Title: RPRD1A, Regulation of nuclear pre-mRNA domain-containing protein 1A in Homo sapiens [Q96P16] (entries 1 to 294 of 589)

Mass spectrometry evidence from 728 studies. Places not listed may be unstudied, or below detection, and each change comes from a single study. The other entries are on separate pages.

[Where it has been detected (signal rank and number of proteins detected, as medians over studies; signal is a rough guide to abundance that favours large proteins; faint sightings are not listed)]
  hESC-derived organoids: rank 670 of 7200 (1 study)
  VL-17A cells: rank 700 of 6100 (1 study)
  stem cell-derived islets: rank 850 of 4700 (1 study)
  HEK293T cells (Homo sapiens with Severe acute respiratory syndrome coronavirus 2): rank 930 of 5200 (1 study)
  medulloblastoma tumor: rank 1200 of 8300 (1 study)
  Expi293F cells: rank 830 of 3400 (1 study)
  double-positive cells: rank 1200 of 5800 (1 study)
  Mast97 cells: rank 1400 of 8700 (1 study)
  neurons: rank 1200 of 5800 (1 study)
  MAST109 cells: rank 1500 of 8700 (1 study)
  KCNR cells: rank 1500 of 8700 (1 study)
  HEK293T cells (Homo sapiens with Human immunodeficiency virus 2): rank 450 of 820 (1 study)
  neural progenitor cells: rank 1400 of 6500 (4 studies, 1100 to 1700)
  medulloblastoma: rank 1500 of 7700 (2 studies, 1100 to 1800)
  LP-1 cells: rank 1500 of 8100 (1 study)
  OMM2.5 cells: rank 990 of 3400 (1 study)
  OPM-2 cells: rank 1600 of 8100 (1 study)
  HEK293T cells (Homo sapiens with Human immunodeficiency virus 1): rank 490 of 800 (1 study)
  VCaP cells: rank 1400 of 6300 (2 studies, 1000 to 1700)
  Flp-In 293 cells: rank 1500 of 7700 (1 study)
  prostate cancer cells: rank 1800 of 9600 (1 study)
  SK-MEL-147 cells: rank 1600 of 8000 (1 study)
  HEK293T cells: rank 1300 of 5300 (46 studies, middle half 930 to 1800)
  Flp-In T-REx 293 cells: rank 1700 of 8300 (1 study)
  induced pluripotent stem cells: rank 1600 of 7300 (17 studies, middle half 1200 to 2200)
  DU145 cells: rank 1500 of 6200 (2 studies, 1400 to 1500)
  neural stem cells: rank 1700 of 8400 (2 studies, 1300 to 2200)
  MKL-1 cells (Homo sapiens with Merkel cell polyomavirus): rank 1200 of 3900 (1 study)
  Ewing sarcoma xenograft tumors (Homo sapiens with Mus musculus): rank 1400 of 5600 (1 study)
  A2780 cells: rank 1500 of 6100 (4 studies, 1200 to 1900)
  EBC-1 cells: rank 1400 of 5000 (2 studies, 580 to 2200)
  NCI-H660 cells: rank 1900 of 9500 (1 study)
  EA.hy926 cells: rank 1700 of 7900 (2 studies, 1400 to 2100)
  RKO cells: rank 1500 of 5900 (7 studies, 1300 to 3300)
  iPSC-derived cardiomyocyte differentiation culture: rank 1300 of 4400 (1 study)
  embryonic stem cells: rank 1700 of 7100 (6 studies, 1200 to 3600)
  LUHMES cells: rank 1400 of 4700 (2 studies, 1300 to 1500)
  LNCaP-abl cells: rank 870 of 1900 (1 study)
  SH-SY5Y cells: rank 1700 of 7300 (14 studies, middle half 1600 to 2100)
  mobilized peripheral blood CD34+ cells: rank 1900 of 8300 (1 study)
  dentate gyrus: rank 1400 of 4900 (1 study)
  iPSC-derived cardiac cells: rank 1700 of 6800 (1 study)
  frontal lobe: rank 1100 of 3000 (1 study)
  telencephalic organoids: rank 1600 of 5900 (1 study)
  Ishikawa cells: rank 1500 of 5400 (2 studies, 1200 to 1800)
  SK-N-SH cells (Homo sapiens with Severe acute respiratory syndrome coronavirus 2): rank 1400 of 4600 (1 study)
  TT cells: rank 1900 of 8100 (1 study)
  NALM-6 cells: rank 1900 of 8100 (1 study)
  22Rv1 cells: rank 1500 of 5100 (9 studies, middle half 1200 to 1600)
  ChiPS4 cells: rank 1300 of 3900 (1 study)
  iPSC-derived podocytes: rank 1300 of 3400 (1 study)
  colon organoids: rank 1900 of 7500 (1 study)
  HEL92.1.7 cells: rank 1700 of 5800 (1 study)
  UT-7 cells: rank 1700 of 5900 (1 study)
  RS4;11 cells: rank 1700 of 5800 (1 study)
  BT-474 cells: rank 1700 of 5800 (4 studies, 1300 to 2000)
  Huh7 xenograft tumor (Homo sapiens with Mus musculus): rank 1500 of 4400 (1 study)
  iPS cells: rank 1300 of 3400 (5 studies, 850 to 2500)
  pancreatic cancer cells: rank 1700 of 5900 (2 studies, 1500 to 1900)
  RPMI-8226 cells: rank 1800 of 6200 (2 studies, 1500 to 2000)
  MD55A3 cells: rank 2000 of 7700 (1 study)
  HEK293 cells: rank 1800 of 6100 (43 studies, middle half 1500 to 2200)
  Merkel cell carcinoma xenograft tumor (Homo sapiens with Mus musculus): rank 2300 of 11000 (1 study)
  COR-L24 cells: rank 2100 of 8500 (1 study)
  H9 embryonic stem cells: rank 1500 of 4600 (1 study)
  cerebral organoids: rank 1800 of 6100 (7 studies, 1200 to 3100)
  SEM cells: rank 2100 of 8100 (1 study)
  ME-1 cells: rank 1700 of 5800 (1 study)
  osteosarcoma cells: rank 1900 of 7100 (1 study)
  trophectoderm-like cells: rank 2200 of 8600 (1 study)
  T-REx-293 cells: rank 2000 of 7100 (2 studies, 1800 to 2100)
  glioma stem cells: rank 2200 of 8500 (2 studies, 2100 to 2200)
  HT-29 cells: rank 2200 of 8300 (4 studies, 970 to 2300)
  iPSC-derived neural stem cells (Homo sapiens with Dengue virus): rank 930 of 1500 (1 study)
  PeTa cells: rank 1500 of 3700 (1 study)
  HLE-B3 cells: rank 1700 of 4600 (1 study)
  leukemic stem/progenitor cells: rank 2200 of 7800 (1 study)
  HEK293 Flp-In cells: rank 2200 of 8400 (1 study)
  stem cell-derived cerebral organoids: rank 1800 of 5600 (1 study)
  mammary epithelial and breast cancer cell lines: rank 1600 of 4300 (1 study)
  MUTZ-3 cells: rank 1600 of 4200 (1 study)
  cultured breast cell line: rank 2100 of 6900 (1 study)
  CHME3 cells: rank 1500 of 3800 (1 study)
  Ewing sarcoma cells: rank 2100 of 7300 (1 study)
  skin tumor: rank 2000 of 6500 (1 study)
  ventricular zone: rank 1300 of 2600 (1 study)
  293T cells (Homo sapiens with Severe acute respiratory syndrome coronavirus 2): rank 2200 of 7600 (1 study)
  SU-DIPGXIII cells: rank 1300 of 2600 (1 study)
  BLM cells: rank 2200 of 7700 (1 study)
  iPSC-derived midbrain progenitor cells: rank 2100 of 6700 (1 study)
  giant cell tumor of bone cells: rank 2100 of 7000 (1 study)
  LNCaP AI cells: rank 2100 of 6700 (1 study)
  KM12C cells: rank 2100 of 6800 (1 study)
  JeKo-1 cells: rank 1900 of 5500 (1 study)
  iPSC-derived neuronal cells: rank 2300 of 7600 (1 study)
  MM6 cells: rank 2000 of 5900 (1 study)
  SK-OV-3 cells: rank 1600 of 3900 (5 studies, 960 to 1900)
  cancer cell lines: rank 2200 of 6900 (2 studies, 1200 to 3200)
  cholangiocytes: rank 2300 of 7500 (1 study)
  DLD-1 cells: rank 2200 of 6600 (5 studies, 2000 to 2400)
  1BR3-hTERT cells: rank 2300 of 7400 (1 study)
  transplanted colon organoids: rank 1800 of 4700 (1 study)
  HT-1080 cells: rank 2200 of 6600 (4 studies, 2000 to 2600)
  Jurkat cells: rank 2100 of 6500 (15 studies, middle half 1900 to 2400)
  IMR-32 cells: rank 1500 of 3200 (1 study)
  IGROV1 cells: rank 1900 of 5200 (1 study)
  Kasumi-1 cells: rank 1900 of 5200 (2 studies, 1200 to 2700)
  cortical plate: rank 1400 of 2600 (1 study)
  colon cancer cells: rank 2100 of 6100 (1 study)
  WaGa cells (Homo sapiens with Merkel cell polyomavirus): rank 1700 of 4200 (1 study)
  SET-2 cells: rank 2100 of 5900 (1 study)
  PLB-985 cells: rank 2100 of 5900 (1 study)
  MCF10A cells: rank 2300 of 7200 (5 studies, 2000 to 3100)
  LGG275 astrocytoma cells: rank 2000 of 5300 (1 study)
  pancreatic islets: rank 2300 of 6900 (1 study)
  Hs 578T cells: rank 2000 of 5500 (1 study)
  BEAS-2B cells: rank 2000 of 5200 (2 studies, 1300 to 2700)
  LNCaP cells: rank 2200 of 6300 (5 studies, 1200 to 2500)
  QBI-293 cells: rank 2300 of 7000 (1 study)
  DKFZ-BT40 cells: rank 2100 of 5600 (1 study)
  cervical squamous cell carcinoma cells: rank 2200 of 6300 (1 study)
  GSC456 glioblastoma stem cells: rank 2300 of 7000 (1 study)
  iPSC-derived neurons: rank 2300 of 6800 (6 studies, 1600 to 3700)
  blastocyst: rank 2100 of 5800 (1 study)
  T-ALL cells: rank 2400 of 7500 (1 study)
  pluripotent stem cells: rank 2100 of 5600 (1 study)
  SKOV3-IP1 cells: rank 2300 of 6300 (1 study)
  DKFZ-BT66 cells: rank 2200 of 5700 (1 study)
  AML blasts: rank 2200 of 5800 (2 studies, 1200 to 3200)
  embryoid bodies: rank 2500 of 7200 (1 study)
  cortical organoids: rank 2000 of 4900 (4 studies, 1900 to 3300)
  Purkinje cells: rank 1700 of 3400 (1 study)
  HCT116 cells: rank 2100 of 5400 (32 studies, middle half 1600 to 2300)
  Huh1 cells: rank 2200 of 5900 (2 studies, 2100 to 2300)
  jejunal enteroids: rank 2400 of 6700 (1 study)
  HGEK-16 gingival keratinocytes (Homo sapiens with Aggregatibacter aphrophilus with Aggregatibacter actinomycetemcomitans): rank 1700 of 3300 (1 study)
  HepG2 cells: rank 2400 of 7000 (16 studies, middle half 2000 to 2700)
  NT2-D1 cells: rank 2000 of 4800 (1 study)
  HAP1 cells: rank 2500 of 7100 (10 studies, middle half 2200 to 2700)
  luminal progenitor cells: rank 2200 of 5800 (1 study)
  Mono-Mac-6 cells: rank 2300 of 6000 (1 study)
  CD4+ T cells: rank 2600 of 7700 (2 studies, 1700 to 3500)
  MEL202 R625G-DEG cells: rank 2600 of 7900 (1 study)
  iPSC-derived cardiomyocytes: rank 2400 of 6400 (4 studies, 1600 to 3500)
  HGEK-16 gingival keratinocytes (Homo sapiens with Aggregatibacter actinomycetemcomitans): rank 1700 of 3300 (1 study)
  RD cells (Homo sapiens with Enterovirus A71): rank 1500 of 2600 (1 study)
  HUVEC-CS cells: rank 2300 of 5900 (1 study)
  143B cells: rank 2000 of 4500 (1 study)
  MCF-7 cells: rank 2400 of 6400 (21 studies, middle half 1800 to 2700)
  H1299 cells: rank 2600 of 7300 (3 studies, 1900 to 3600)
  293T cells: rank 2200 of 5400 (2 studies, 2200 to 2300)
  iPSC-derived astrocytes (Homo sapiens with JC polyomavirus): rank 2700 of 7600 (1 study)
  NCI-H1975 cells: rank 2700 of 7900 (1 study)
  LS1034 cells: rank 2700 of 7900 (1 study)
  Huh-7 Lunet cells: rank 1600 of 2700 (1 study)
  OVCAR-3 cells: rank 2900 of 8700 (2 studies, 2200 to 3500)
  neural stem cell spheroids: rank 1600 of 2600 (1 study)
  A431 cells: rank 2800 of 8000 (2 studies, 2400 to 3200)
  OVSAHO cells: rank 2200 of 5000 (1 study)
  Huh7 cells: rank 2700 of 7400 (9 studies, middle half 2000 to 2900)
  HGEK-16 gingival keratinocytes (Homo sapiens with Aggregatibacter aphrophilus): rank 1800 of 3300 (1 study)
  dermal fibroblasts: rank 2400 of 5900 (3 studies, 1500 to 3100)
  glioblastoma cells: rank 2700 of 7200 (3 studies, 2200 to 3700)
  HCT-15 cells: rank 2400 of 5900 (2 studies, 1900 to 2900)
  IMR-90 cells: rank 2700 of 7500 (1 study)
  HepAD38 cells: rank 2100 of 4400 (1 study)
  MOLM-13 cells: rank 2800 of 7600 (2 studies, 2600 to 2900)
  KM12SM cells: rank 2600 of 6700 (1 study)
  JHOC-5 cells: rank 2600 of 6900 (2 studies, 2300 to 2900)
  PL-21 cells: rank 2400 of 5700 (1 study)
  KM12 cells: rank 2600 of 6700 (1 study)
  KMS-34 cells: rank 2200 of 4700 (1 study)
  DAOY cells: rank 2500 of 5900 (2 studies)
  THP-1 cells: rank 2500 of 6100 (8 studies, middle half 2200 to 2800)
  urothelial cells: rank 2800 of 7500 (1 study)
  MDA-MB-415 cells: rank 2000 of 4000 (1 study)
  iPSC-derived dopaminergic neurons: rank 3000 of 8800 (1 study)
  MDA-MB-231-LM2 cells: rank 2400 of 5600 (1 study)
  urothelial tumoroids: rank 2000 of 3800 (1 study)
  Calu-3 cells: rank 2800 of 7400 (2 studies, 2100 to 3400)
  Hep3B2.1-7 cells: rank 2600 of 6600 (1 study)
  MV4-11 cells: rank 2700 of 7000 (4 studies, 2400 to 3800)
  H441 cells: rank 2900 of 7700 (2 studies, 2600 to 3100)
  A1847 cells: rank 2200 of 4400 (1 study)
  CD34+ hematopoietic stem/progenitor cells: rank 2700 of 7000 (1 study)
  differentiated neural progenitor cells: rank 2500 of 5900 (1 study)
  neuroblastoma cells: rank 2000 of 3800 (1 study)
  LS180 cells: rank 3400 of 11000 (1 study)
  iPSC-derived macrophages: rank 3100 of 9100 (1 study)
  Ramos cells: rank 2400 of 5500 (4 studies, 2400 to 4100)
  OKF6/TERT1 cells: rank 2100 of 4100 (1 study)
  EOL-1 cells: rank 2500 of 5900 (1 study)
  BT40 cells: rank 2200 of 4600 (1 study)
  MOLT-4 cells: rank 2600 of 6100 (1 study)
  iPSC-derived neural cells: rank 3000 of 8300 (1 study)
  urothelial cells (Homo sapiens with BK polyomavirus): rank 2900 of 7500 (1 study)
  ML-2 cells: rank 2500 of 5800 (1 study)
  SK-N-BE(2)-C cells: rank 2300 of 4700 (1 study)
  OCI-AML2 cells: rank 2400 of 5200 (2 studies, 2300 to 2500)
  brain organoids (Homo sapiens with Oropouche virus): rank 2400 of 5200 (1 study)
  H4 cells: rank 2400 of 5100 (1 study)
  fibroblasts (Homo sapiens with human cytomegalovirus): rank 2700 of 6600 (1 study)
  epidermis: rank 1700 of 2600 (1 study)
  TIG-3 cells: rank 2800 of 6700 (1 study)
  HGEK-16 gingival keratinocytes: rank 1900 of 3100 (1 study)
  iPSC-derived endothelial cells: rank 2800 of 6700 (1 study)
  kidney organoids: rank 2100 of 3800 (2 studies, 1600 to 2600)
  PSN1 cells: rank 3200 of 8900 (1 study)
  2102Ep cells: rank 1900 of 3200 (1 study)
  A549 cells: rank 2900 of 7300 (17 studies, middle half 2500 to 3500)
  RC-K8 cells: rank 3000 of 7800 (1 study)
  SIG-M5 cells: rank 2600 of 5800 (1 study)
  granulosa cells: rank 2300 of 4600 (2 studies, 1500 to 3100)
  skin fibroblasts: rank 2500 of 5100 (4 studies, 1500 to 3900)
  pluripotent stem cell-derived neurons: rank 2200 of 4100 (1 study)
  induced neurons: rank 2800 of 6700 (4 studies, 2300 to 3400)
  MM.1S cells: rank 2600 of 5900 (7 studies, 2000 to 3800)
  MDA-MB-231 cells: rank 2600 of 5700 (21 studies, middle half 2200 to 3500)
  SUM159PT cells: rank 2600 of 5600 (5 studies, 2000 to 3200)
  NB4 cells: rank 2400 of 4900 (2 studies, 2400 to 2500)
  GP2d cells: rank 2700 of 6200 (1 study)
  pericytes (Homo sapiens with Severe acute respiratory syndrome coronavirus 2): rank 2800 of 6500 (1 study)
  pancreas: rank 2700 of 6200 (1 study)
  SaOS-2 cells: rank 2900 of 7000 (1 study)
  U2OS cells: rank 3000 of 7400 (9 studies, middle half 2700 to 4000)
  pericytes (Homo sapiens with Human immunodeficiency virus 1 with Severe acute respiratory syndrome coronavirus 2): rank 2800 of 6500 (1 study)
  MIA PaCa-2 cells: rank 2700 of 6100 (8 studies, middle half 2400 to 3100)
  A549 cells (Homo sapiens with Influenza A virus): rank 2900 of 7100 (4 studies, 2800 to 3700)
  NBL-S cells: rank 2200 of 3900 (1 study)
  teratoma: rank 2100 of 3400 (1 study)
  Huh7 cells (Homo sapiens with MERS coronavirus): rank 2900 of 6900 (1 study)
  KBM-7 cells: rank 3100 of 7500 (1 study)
  HEL cells: rank 2600 of 5500 (1 study)
  lentoid bodies: rank 3300 of 8700 (1 study)
  A375 cells: rank 2800 of 6200 (9 studies, middle half 2800 to 3000)
  low-grade serous ovarian carcinoma cell lines: rank 2600 of 5500 (1 study)
  KGN cells: rank 2100 of 3500 (1 study)
  HL-60 cells: rank 2700 of 5800 (2 studies, 1900 to 3600)
  A549 cells (Homo sapiens with Influenza B virus): rank 2600 of 5300 (1 study)
  SKM-1 cells: rank 2800 of 6000 (1 study)
  P12-ICHIKAWA cells: rank 2100 of 3300 (1 study)
  N/TERT-1 keratinocytes: rank 3000 of 6900 (1 study)
  T cells: rank 1900 of 2800 (1 study)
  Calu-3 cells (Homo sapiens with Severe acute respiratory syndrome coronavirus 2): rank 3100 of 7400 (3 studies, 2200 to 3400)
  KG-1 cells: rank 2800 of 6000 (1 study)
  AML cells: rank 2800 of 6000 (3 studies, 2700 to 3700)
  KYSE-270 cells: rank 3300 of 8300 (1 study)
  SD-1 cells: rank 2800 of 5700 (1 study)
  HPAC cells: rank 2900 of 6100 (1 study)
  LS174T cells: rank 2200 of 3500 (1 study)
  BE(2)-C cells: rank 3200 of 7400 (1 study)
  AMO-1 cells: rank 2300 of 3900 (2 studies, 1600 to 3000)
  cerebellum: rank 2300 of 3900 (1 study)
  hepatic progenitor cells: rank 2200 of 3400 (1 study)
  dermal microvascular endothelial cells: rank 3000 of 6700 (2 studies, 2600 to 3400)
  NIH:OVCAR-3 cells: rank 2600 of 4900 (1 study)
  KG-1a cells: rank 2900 of 6000 (1 study)
  myotubes: rank 2600 of 4800 (1 study)
  T47D cells: rank 2800 of 5600 (5 studies, 1800 to 3700)
  lung adenocarcinoma cells: rank 3200 of 7100 (2 studies, 3000 to 3400)
  U937 cells: rank 2800 of 5400 (6 studies, 2400 to 3100)
  melanoma: rank 3200 of 7400 (2 studies, 1700 to 4800)
  HaCaT cells: rank 3200 of 7100 (4 studies, 2200 to 4000)
  ovarian tumor: rank 3200 of 7300 (3 studies, 3200 to 4200)
  H460 cells: rank 2600 of 4800 (2 studies, 1900 to 3300)
  OMM2.3 cells: rank 2200 of 3300 (1 study)
  bone marrow mesenchymal stem cells: rank 3200 of 7100 (1 study)
  PC-3 cells: rank 3100 of 6900 (7 studies, 580 to 3800)
  left ventricle: rank 3100 of 6700 (2 studies, 2100 to 4100)
  pancreatic duct-like organoids: rank 2700 of 5200 (2 studies, 2600 to 2900)
  HUVEC: rank 3500 of 8500 (3 studies, 2600 to 3700)
  WM239A cells: rank 3200 of 7200 (1 study)
  OCI-Ly1 cells: rank 3400 of 7900 (1 study)
  NB1 cells: rank 3500 of 8300 (2 studies, 2500 to 4400)
  K562 cells: rank 3200 of 6900 (16 studies, middle half 2800 to 4200)
  SW1463 cells: rank 3500 of 8600 (1 study)
  MEG-01 cells: rank 3300 of 7300 (2 studies, 3000 to 3500)
  BeWo b30 cells: rank 2200 of 3400 (1 study)
  glioblastoma primary cells: rank 2200 of 3200 (1 study)
  naive pluripotent stem cells: rank 2500 of 4300 (1 study)
  brain microvascular endothelial cells: rank 3000 of 5900 (2 studies, 2800 to 3100)
  HMy2.C1R cells: rank 3400 of 7700 (1 study)
  MDA-MB-468 cells: rank 3200 of 6700 (3 studies, 2600 to 3300)
  LX-2 cells: rank 3300 of 7300 (2 studies, 2900 to 3800)
  lymphoma cell lines: rank 3700 of 9100 (1 study)
  aortic endothelial cells: rank 3600 of 8600 (1 study)
  ES-2 cells: rank 2700 of 4800 (1 study)
  hTERT RPE-1 cells: rank 3300 of 7100 (3 studies, 2500 to 4000)
  brain endothelial cells: rank 3600 of 8500 (1 study)
  HPB-ALL cells: rank 2200 of 3200 (1 study)
  SK-MEL-2 cells: rank 3200 of 6600 (1 study)
  HK-2 cells (Homo sapiens with Severe acute respiratory syndrome coronavirus 2): rank 2600 of 4300 (1 study)
  patient-derived glioblastoma cells: rank 2500 of 4100 (1 study)
  CD8+ CAR-T cells: rank 3100 of 6400 (1 study)